Daphnia magna APZ42_011455 60S ribosomal protein L10

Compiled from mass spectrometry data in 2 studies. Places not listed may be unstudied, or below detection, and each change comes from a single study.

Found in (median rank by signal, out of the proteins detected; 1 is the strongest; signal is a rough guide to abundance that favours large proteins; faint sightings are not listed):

* gut  no. 52 of 5000 (1 study)
* whole body  no. 60 of 4400 (1 study)
* whole organism  no. 200 of 2300 (1 study)